## TGGT1_257380 (Inhibitor of cysteine protease 1), Toxoplasma gondii

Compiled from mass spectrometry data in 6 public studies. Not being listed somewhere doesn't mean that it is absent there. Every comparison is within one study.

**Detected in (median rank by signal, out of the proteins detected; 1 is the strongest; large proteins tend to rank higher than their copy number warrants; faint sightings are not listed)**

- cultured cells | #260 of 2600 (1 study)
- tachyzoites | #460 of 4400 (3 studies, 440 to 1100)

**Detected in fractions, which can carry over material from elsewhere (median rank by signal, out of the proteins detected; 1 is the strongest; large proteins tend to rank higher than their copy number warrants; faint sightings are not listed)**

- tachyzoites, secreted proteins | #73 of 610 (1 study)
- tachyzoites, vesicle-depleted supernatant | #130 of 510 (1 study)

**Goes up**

- Toxoplasma gondii infection vs uninfected, in cultured human cells: quantified only in infected (n=6)
- iron depletion (deferoxamine) vs control, in Toxoplasma gondii GT1 tachyzoites purified from infected human foreskin fibroblast cultures: 1.9× (n=3)